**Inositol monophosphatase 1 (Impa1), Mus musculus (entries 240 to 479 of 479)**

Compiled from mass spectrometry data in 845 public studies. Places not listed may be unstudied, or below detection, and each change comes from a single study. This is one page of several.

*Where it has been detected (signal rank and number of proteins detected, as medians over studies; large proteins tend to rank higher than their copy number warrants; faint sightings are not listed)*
- bone marrow-derived macrophages; rank 990 of 3600 (13 studies, middle half 680 to 1200)
- N9 microglia; rank 1300 of 6300 (1 study)
- bone marrow-derived dendritic cells; rank 890 of 2900 (2 studies, 870 to 910)
- muscle; rank 990 of 3500 (2 studies, 900 to 1100)
- suprachiasmatic nucleus; rank 650 of 1500 (1 study)
- monocytic MDSCs; rank 720 of 1900 (1 study)
- lung fibroblasts; rank 1400 of 7100 (1 study)
- mesangial cells; rank 1000 of 3500 (1 study)
- muscle-tendon junction; rank 1000 of 3400 (1 study)
- Pfa1 cells; rank 1100 of 4100 (1 study)
- BV-2 cells; rank 1300 of 6000 (5 studies, 1200 to 4200)
- Hoxb8-derived macrophages; rank 1200 of 5100 (2 studies, 1100 to 1400)
- embryonic stem cells; rank 1200 of 5000 (25 studies, middle half 1000 to 1500)
- blood plasma; rank 720 of 1700 (2 studies, 520 to 930)
- triceps brachii muscle; rank 790 of 2000 (1 study)
- bone marrow-derived dendritic cells (Mus musculus with Murine coronavirus); rank 900 of 2600 (1 study)
- submandibular gland; rank 1100 of 3900 (1 study)
- C2C12 myoblasts; rank 740 of 1700 (1 study)
- intestinal epithelial cells; rank 1500 of 7300 (1 study)
- liver; rank 1300 of 4800 (85 studies, middle half 1100 to 1500)
- colon crypt stem cells; rank 730 of 1600 (1 study)
- tear fluid; rank 660 of 1300 (2 studies, 640 to 680)
- spermatocytes; rank 1500 of 7000 (1 study)
- MPC3 cells; rank 920 of 2500 (1 study)
- ML-1 cells; rank 1500 of 7000 (1 study)
- BMA3.1A7 cells; rank 1400 of 5500 (1 study)
- skin; rank 950 of 2600 (4 studies, 660 to 1300)
- cortical neurons (Mus musculus with West Nile virus); rank 1300 of 4800 (1 study)
- neural stem cells; rank 1200 of 4000 (3 studies, 600 to 1200)
- lens; rank 1100 of 3100 (2 studies, 910 to 1200)
- cornea; rank 640 of 1100 (1 study)
- colon tuft cells; rank 550 of 830 (1 study)
- heart; rank 1200 of 4000 (28 studies, middle half 1000 to 1400)
- Th17 cells; rank 1300 of 4600 (2 studies, 850 to 1800)
- mixed forebrain culture; rank 1100 of 3300 (1 study)
- immortalized bone marrow-derived macrophages; rank 1300 of 4400 (5 studies, 890 to 2800)
- diaphragm; rank 1500 of 6100 (1 study)
- skin fibroblasts; rank 1500 of 5400 (1 study)
- sublingual gland; rank 1200 of 3900 (1 study)
- forepaw; rank 1200 of 3500 (1 study)
- back skin; rank 1200 of 3600 (1 study)
- intestinal crypts; rank 1200 of 3800 (2 studies, 1200 to 1300)
- bone marrow inflammatory monocytes; rank 1700 of 6700 (1 study)
- trachea; rank 730 of 1300 (1 study)
- Hoxb8 progenitor cells; rank 1400 of 4800 (1 study)
- heart left ventricle; rank 970 of 2200 (7 studies, 420 to 1600)
- mast cells; rank 1700 of 6600 (1 study)
- colon absorptive progenitor cells; rank 840 of 1600 (1 study)
- primary hepatocytes; rank 1500 of 4900 (2 studies, 890 to 2100)
- hepatoma cells; rank 2000 of 8600 (1 study)
- fibroblasts; rank 1700 of 6400 (2 studies, 1500 to 1900)
- hepatocytes; rank 1300 of 3900 (5 studies, 530 to 3800)
- aortic arch; rank 960 of 1900 (2 studies, 940 to 970)
- Neuro-2a cells; rank 1900 of 6900 (3 studies, 1300 to 1900)
- heart infarct border zone; rank 1200 of 2900 (1 study)
- spinal cord stem cell cultures; rank 1600 of 4900 (1 study)
- Hoxb8-derived neutrophils; rank 1400 of 3900 (1 study)
- abscess interface (Mus musculus with Staphylococcus aureus); rank 1100 of 2200 (1 study)
- kidney abscess (Mus musculus with Staphylococcus aureus); rank 1100 of 2100 (1 study)
- pericytes; rank 1600 of 5000 (1 study)
- cortical projection neurons; rank 880 of 1400 (1 study)
- activated CD4+ T cells; rank 1600 of 4600 (2 studies, 1600 to 1700)
- colon epithelial cells; rank 1700 of 4700 (5 studies, 1000 to 2300)
- tibialis anterior muscle; rank 1100 of 2000 (3 studies, 800 to 1200)
- cerebral microvessels; rank 1200 of 2300 (1 study)
- muscle satellite cells; rank 1300 of 2700 (1 study)
- kidney medullary cells; rank 1600 of 4200 (1 study)
- Hoxb8-FL cells; rank 1300 of 2600 (1 study)
- MH22a cells; rank 2000 of 6300 (1 study)
- fetal liver HSPCs; rank 1600 of 3800 (1 study)
- full-grown oocytes; rank 1500 of 3200 (2 studies, 1400 to 1500)
- tail tendon; rank 1300 of 2300 (1 study)
- Y1 cells; rank 1500 of 3400 (1 study)
- primary myoblasts; rank 1900 of 5000 (2 studies, 1400 to 2400)
- spermatogonia; rank 2300 of 7300 (1 study)
- kidney cortex; rank 1200 of 1800 (1 study)
- tendon; rank 1700 of 3600 (1 study)
- urine; rank 1200 of 2000 (1 study)
- KPK cells; rank 1700 of 3700 (1 study)
- oocytes; rank 1700 of 3700 (3 studies, 1200 to 2700)
- morula; rank 1800 of 4300 (2 studies, 1200 to 2500)
- dentate gyrus; rank 1800 of 3800 (2 studies, 320 to 3200)
- cecal submucosal edema; rank 1300 of 2100 (1 study)
- hippocampal graft (Homo sapiens with Mus musculus); rank 2600 of 7600 (1 study)
- renal proximal tubule cells; rank 1400 of 2000 (1 study)
- embryo; rank 2300 of 5400 (2 studies, 1100 to 3500)
- mammary xenograft tumor (Homo sapiens with Mus musculus); rank 3000 of 8100 (1 study)
- lymph node fibroblastic reticular cells; rank 1900 of 2800 (1 study)
- blastocyst; rank 2500 of 4400 (3 studies, 1100 to 2600)
- KP-1 cells; rank 2400 of 3600 (1 study)
- late 2-cell embryo; rank 3000 of 5200 (2 studies, 2500 to 3500)
- late 1-cell embryo; rank 3100 of 5200 (2 studies, 2600 to 3600)
- MII oocytes; rank 3300 of 5200 (2 studies, 3100 to 3500)
- colon epithelium (Mus musculus with Citrobacter rodentium); rank 4300 of 6300 (1 study)

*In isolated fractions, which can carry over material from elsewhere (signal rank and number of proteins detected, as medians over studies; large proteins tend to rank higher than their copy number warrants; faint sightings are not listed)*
- cortical cultures, culture medium (Mus musculus with Human alphaherpesvirus 1); rank 160 of 2600 (1 study)
- hippocampus, cytosol; rank 310 of 7800 (1 study)
- cerebral cortex, cytosol; rank 320 of 8200 (1 study)
- bone marrow neutrophils, neutrophil extracellular traps; rank 250 of 4600 (1 study)
- cortical cultures, culture medium; rank 190 of 2500 (1 study)
- induced regulatory T cells, cell surface; rank 200 of 2400 (1 study)
- retina photoreceptor segments, photoreceptor segments; rank 240 of 3000 (1 study)
- retina outer nuclear layer, outer nuclear layer; rank 260 of 3200 (1 study)
- MIN6 cells, culture medium; rank 160 of 1100 (1 study)
- Renca cells, extracellular vesicles; rank 150 of 840 (1 study)
- hippocampus, soluble fraction; rank 200 of 1500 (1 study)
- mesothelial cells, cytosol; rank 350 of 4200 (1 study)
- brain, synaptoneurosomes; rank 370 of 4300 (1 study)
- bone marrow neutrophils, neutrophil extracellular traps (Mus musculus with SFTS virus); rank 370 of 4200 (1 study)
- bone marrow, cytoplasm; rank 510 of 7300 (1 study)
- striatum synaptosomes, synaptosomes; rank 320 of 2500 (1 study)
- dental epithelium, nucleus; rank 290 of 2000 (1 study)
- brain microvessels, microvascular fragments; rank 620 of 9100 (1 study)
- bone marrow c-Kit+ cells, culture medium; rank 210 of 1000 (1 study)
- embryonic fibroblasts, cytoplasm; rank 330 of 2000 (1 study)
- striatum, extracellular vesicles; rank 210 of 790 (1 study)
- small intestinal epithelial cells, cytosol; rank 550 of 4900 (1 study)
- pancreatic cancer cells, culture medium; rank 420 of 2800 (1 study)
- dental epithelium, cytoplasm; rank 230 of 790 (1 study)
- fibroblasts, culture medium; rank 370 of 1900 (2 studies, 350 to 380)
- cerebral cortex, synaptoneurosomes; rank 800 of 8600 (1 study)
- gonadal white adipocytes, culture medium; rank 730 of 6900 (1 study)
- brain, extracellular vesicles; rank 410 of 2100 (3 studies, 300 to 1000)
- C2C12 cells, cytoplasm; rank 750 of 6900 (1 study)
- hippocampus, P2 membrane fraction; rank 480 of 2900 (1 study)
- cortical neuron neurites, neurites; rank 650 of 4500 (1 study)
- cancer-associated fibroblasts, culture medium; rank 570 of 3400 (1 study)
- astrocytes, culture medium; rank 580 of 3400 (1 study)
- gastrocnemius muscle, soluble fraction; rank 670 of 4300 (1 study)
- lung, nuclear extract; rank 940 of 7400 (1 study)
- 9091 pancreatic cancer cells, culture medium; rank 600 of 2700 (1 study)
- cerebral cortex, synaptosomes; rank 970 of 6400 (2 studies, 750 to 1200)
- hippocampus, synaptosomes; rank 840 of 4800 (5 studies, 450 to 1200)
- iKras PDAC cells, OOPS organic phase; rank 640 of 2800 (1 study)
- liver, post-nuclear supernatant; rank 810 of 3800 (1 study)
- heart left ventricle, soluble fraction; rank 850 of 3800 (1 study)
- MH-S cells, extracellular vesicles; rank 900 of 4300 (1 study)
- synaptosomes; rank 760 of 3000 (1 study)
- retina, membranes; rank 920 of 4200 (1 study)
- inferior colliculus, synaptosome-enriched P2 fraction; rank 980 of 4700 (1 study)
- cortical neuron soma, soma; rank 1100 of 5800 (1 study)
- intestinal organoids, mitochondria; rank 750 of 2700 (1 study)
- hepatic stellate cells, cytosol; rank 830 of 3100 (1 study)
- brain, mitochondria; rank 850 of 3100 (1 study)
- frontal cortex, synaptosomes; rank 890 of 3100 (1 study)
- T-cell blasts, exosomes; rank 960 of 3500 (1 study)
- T-cell blasts, T-cell immunological synaptosomes; rank 950 of 3300 (1 study)
- striatum, synaptosomes; rank 1500 of 7800 (1 study)
- stem cells, chromatin; rank 1100 of 4300 (1 study)
- brain, membranes; rank 990 of 3400 (3 studies, 310 to 1300)
- heart, membranes; rank 1300 of 4900 (1 study)
- embryonic stem cells, nucleus; rank 1200 of 4200 (1 study)
- liver, cytoplasm; rank 1600 of 6600 (1 study)
- bone marrow, membranes; rank 2100 of 8500 (1 study)

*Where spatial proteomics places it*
- cytosol; kidney, liver, tibialis anterior muscle, E14TG2a cells

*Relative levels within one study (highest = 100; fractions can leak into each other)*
- brain 100, kidney 43, liver 39
- spleen 100, thymus 62, lung 39, kidney 7
- skeletal muscle 100, muscle-tendon junction 76, tendon 38
- microglia 100, cultured microglia 44, BV-2 cells 19
- brain 100, kidney 54, liver 41
- brain 100, stomach 69, lung 51, gonadal adipose tissue 51, down to heart 26
- dorsal spinal cord 100, sciatic nerve 74, dorsal root ganglion 38, paw skin 31
- fractions of neural stem cells: cytosol 100, whole 49, nucleus 3
- cone photoreceptors 100, rod photoreceptors 81, retina 29
- fractions of 4T1 cells: large extracellular vesicles 100, 2800 g pellet 91, blebbisomes 51, motile vesicles 48, down to small extracellular vesicles 39

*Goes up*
- conditioned medium of lethally irradiated mouse 3T3-J2 fibroblast feeder cells | low-quality vs standard-quality feeder layer, medium at 6 h | 1.8× (n=3)
- conditioned medium of lethally irradiated mouse 3T3-J2 fibroblast feeder cells | low-quality vs standard-quality feeder layer, medium at 16 h | 1.7× (n=3)
- brain of C57BL/6J mice | 4 weeks vs 1 week of age | 1.9× (n=9)
- cerebrospinal fluid of 3-month-old C57BL/6J mice | pexidartinib (PLX3397) microglia depletion vs untreated control | 1.9× (n=9)
- hearts of 26-day-old Bud23 fl/fl mice | Bud23 knockout (Mck-Cre) vs Cre-negative littermate control | 1.6× (n=3)
- liver of C57BL/6N-background mice | Apc/Smad4 intestinal cancer cachexia vs wild-type littermates, females | 1.3× (n=2)
- liver of C57BL/6N-background mice | Apc/Smad4 intestinal cancer cachexia vs wild-type littermates, males | 1.3× (n=2)
- livers of adult female mice after 24 h fasting | hepatocyte Tsc1 knockout with RagA GTP vs wild type | 1.5× (n=4)
- cytoplasmic fraction of livers from 3-month-old C57BL/6 mice | hepatocyte-specific Atg7 knockout vs control | 1.9×
- cytoplasmic fraction of livers from 3-month-old C57BL/6 mice | hepatocyte Atg7 knockout with p62 S351A vs control | 1.6×
- cultured primary mouse mast cells | IgE, IL-4 and IL-33 vs untreated | 1.7× (n=4)
- allograft tumors of mouse melanoma cells grown in C57BL/6 mice | Ndufs4 knockout vs non-targeting control | 1.7× (n=4)
- oocyte-like cells (mini-oocytes) induced in culture from mouse embryonic stem cells vs fully grown oocytes collected from ovaries of mice | 4F mini-oocytes (day 21) vs in vivo fully grown oocytes | 3× (n=3)
- oocyte-like cells (mini-oocytes) induced in culture from mouse embryonic stem cells vs fully grown oocytes collected from ovaries of mice | 8F mini-oocytes (day 21) vs in vivo fully grown oocytes | 2.6× (n=3)
- purified monocytic myeloid-derived suppressor cells differentiated ex vivo from bone marrow of C57BL/6 mice vs ex vivo differentiated bone marrow-derived myeloid cells of C57BL/6 mice cultured in B16F0-MCSF conditioned medium | monocytic MDSC vs TAM | 2.2× (n=3)
- islets of Langerhans from young adult mice | beta-cell Atg7 knockout vs littermate control | 1.3× (n=3)
- spleen of C57BL/6J mice | 4 weeks vs 1 week of age | 1.7× (n=10)
- testis of six-week-old male C57 mice | NHWD870 (4 mg/kg, 3 weeks) vs untreated | 1.3× (n=3)

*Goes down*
- aorta segments of adult male Ldlr-/- mice | angiotensin II infusion vs saline | 1.7× (n=48)
- aorta of Ldlr-deficient mice | high-fat diet vs regular chow diet, 6 months | 1.9× (n=4)
- primary B cells from mouse lymph nodes, activated in culture | LPS + IL-4 stimulation vs naive | 2.4× (n=3)
- primary B cells from mouse lymph nodes | activated vs naive | 1.8× (n=3)
- CD19+ B cells sorted from lymph nodes of adult C57BL/6 mice | LPS and IL-4 (24 h) vs naive | 1.9× (n=3)
- B cells purified from lymph nodes of adult C57BL/6 mice | anti-CD40 + IL-4 (40 h) vs naive | 2.6× (n=3)
- B cells purified from lymph nodes of adult C57BL/6 mice | anti-IgM (40 h) vs naive | 1.7× (n=3)
- B cells purified from lymph nodes of adult C57BL/6 mice | anti-IgM + anti-CD40 (40 h) vs naive | 2× (n=3)
- B cells purified from lymph nodes of adult C57BL/6 mice | anti-IgM + anti-CD40 + IL-4 (40 h) vs naive | 2.3× (n=3)
- B cells purified from lymph nodes of adult C57BL/6 mice | anti-IgM + IL-4 (40 h) vs naive | 2.7× (n=3)
- primary CD4+ T cells from mice transduced with an empty vector | CD3/CD28 activation for 48 h vs non-stimulated, empty vector | 1.6× (n=4)
- CD8+ T cells from wild-type mice | CD3/CD28 stimulation for 48 h vs not stimulated, Foxk1 knockout | 1.6× (n=4)
- cochleae of male BALB/c mice vs cochleae of adult male BALB/c mice | neonatal vs normal-hearing adult | 1.6× (n=3)
- EpCAM+ colonic epithelial cells sorted from distal colon of C57BL/6 mice | wild-type C. rodentium-attached cells (6 dpi) vs uninfected | 1.9× (n=3)
- EpCAM+ colonic epithelial cells sorted from distal colon of C57BL/6 mice | CRM12 C. rodentium-attached cells (6 dpi) vs uninfected | 2× (n=3)
- mouse embryonic fibroblasts and early iPSC colonies during reprogramming with Yamanaka factors | CYLD-deficient vs wild-type, day 3 of reprogramming | 2.4× (n=3)
- mouse embryonic fibroblasts and early iPSC colonies during reprogramming with Yamanaka factors | CYLD-deficient vs wild-type, day 4 of reprogramming | 2.7× (n=3)
- mouse embryonic stem cells (E14TG2a) differentiated towards epiblast-like cells | 48 h of epiblast-like cell induction vs untreated | 1.5× (n=4)
- mouse embryonic stem cells (E14TG2a) differentiated towards epiblast-like cells | 72 h of epiblast-like cell induction vs untreated | 2.1× (n=4)
- mouse E14Tg2a embryonic stem cells | epiblast-like stem cells (72 h) vs 2iL ground state | 1.6× (n=3)
- mouse E14Tg2a embryonic stem cells | 2iL to serum/LIF for 3 days vs 2iL | 1.7× (n=3)
- gastrocnemius muscle of adult male mice | COX10 knockout vs wild type | 2.1× (n=3)
- mouse HL-1 cardiomyocyte cells | hypoxia (10% O2) 24 h vs normoxia | 1.6× (n=3)
- intestinal epithelial cells isolated from the colon of mice | wild-type Citrobacter rodentium infection vs uninfected | 1.4× (n=2)
- leukemia stem cell-enriched GFP+Kit+ bone marrow cells from mice transplanted with LSK cells transduced with an oncogene | AML1-ETO-driven vs MLL-AF9-driven leukemia | 2× (n=4)
- cytoplasmic fraction of livers from 3-month-old C57BL/6 mice | p62 T352A knock-in vs p62 wild type, both with hepatocyte Atg7 knockout | 1.5×
- naive CD4+ T cells purified from spleens of mice | 24 h activation with anti-CD3/CD28 vs resting, young mice | 1.8× (n=3)
- mouse NIH-3T3 fibroblasts | valinomycin with oleic acid vs valinomycin alone | 1.7× (n=3)
- retinas of young adult C57BL/6J mice raised in the dark until P28 then in cyclic light | rd10 retinal degeneration vs wild type | 1.5× (n=6)
- flow-sorted splenic CD4+ T cells from Plasmodium chabaudi-infected mice at day 6 of infection | activated (CD11a-positive) vs control (CD11a-negative) CD4+ T cells, in P2rx7 knockout mice | 1.8× (n=3)
- superior mesenteric artery of 14-week-old mice | smooth muscle-specific LRP1 knockout vs wild type | 2.1× (n=4)

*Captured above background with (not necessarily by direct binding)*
- affinity pull-downs from cultured mouse cells | TUBA4A pull-down vs GFP alone | 2× (n=8)
- anti-DBT immunoprecipitates from heart lysates of mice | DBT antibody IP vs IgG IP, wild-type mice | quantified only in DBT IP WT (n=3)
- acyl-biotin exchange pull-downs from immortalized mouse bone marrow-derived macrophages | hydroxylamine-treated vs no-hydroxylamine control, untreated cells | 2.4× (n=3)
- streptavidin pull-downs from mouse P19 cells expressing gamma1-COP-ultraID vs streptavidin pull-downs from mouse P19 cells expressing ultraID-Ago2 | gamma1-COP-ultraID pull-down vs Ago2-ultraID pull-down, mock-treated | quantified only in gamma1-COP mock (n=3)

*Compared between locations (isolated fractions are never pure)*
- extracellular vesicles from mouse 4T1 breast cancer cells | MoVes vs large EVs | 2.4× lower (n=3)
- Mus musculus | brain capillary fraction vs whole brain lysate | 5.6× lower (n=4)
- Mus musculus | isolated brain endothelial cells vs full brain tissue | 2× lower (n=4)
- Mus musculus | dorsal spinal cord vs dorsal root ganglia | 2.7× higher (n=6)
- Mus musculus | kidney vs brain | 2.4× lower (n=2)
- Mus musculus | kidney vs brain | 1.9× lower (n=2)
- Mus musculus nuclear extract | kidney vs liver, ZT4 | 3.7× higher (n=3)
- Mus musculus nuclear extract | kidney vs liver, ZT7 | 2.9× higher (n=3)
- Mus musculus nuclear extract | kidney vs liver, ZT10 | 3.3× higher (n=3)
- Mus musculus | liver vs brain | 2.6× lower (n=2)
- Mus musculus | liver vs brain | 2.5× lower (n=2)
- Mus musculus | lung vs kidney | 4.1× higher (n=3)
- Mus musculus nuclear extract | lung vs liver, ZT7 | 11× higher (n=3)
- Mus musculus nuclear extract | lung vs liver, ZT10 | 3.7× higher (n=3)
- mouse neural stem cells | nucleus vs whole cell input | 15× lower (n=4)
- mouse neural stem cells | nucleus vs cytosol | 31× lower (n=4)
- Mus musculus | sorted mast cells vs total peritoneal exudate cells | 1.9× higher (n=6)
- Mus musculus | epithelial cell-enriched fraction vs whole jejunum tissue | 1.8× lower (n=9)
- Mus musculus T-cell blasts | exosomes vs parental cell lysate | 6.8× lower (n=3)
- soleus muscle of mice, dissected into parts | tendon vs central muscle | 3.1× lower (n=4)
- soleus muscle of mice, dissected into parts | tendon vs muscle-tendon junction | 2× lower (n=4)
- Mus musculus | thymus vs spleen | 1.7× lower (n=3)

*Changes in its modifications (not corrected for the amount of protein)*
- T44 phosphorylation (O55023): mouse 3T3-L1 adipocytes differentiated in culture | dexamethasone vs untreated, both insulin-stimulated | 2.7× lower (n=4)